**Rho GTPase-activating protein 17 (ARHGAP17), Bos taurus**

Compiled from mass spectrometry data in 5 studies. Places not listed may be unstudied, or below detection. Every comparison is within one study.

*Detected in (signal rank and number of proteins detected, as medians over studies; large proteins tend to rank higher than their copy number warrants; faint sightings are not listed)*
testis | #1800 of 4400 (1 study)
peripheral blood lymphocytes | #1300 of 1900 (1 study)
anterior pituitary | #2300 of 3800 (1 study)
kidney | #2900 of 5200 (1 study)
arcuate nucleus | #2900 of 4300 (1 study)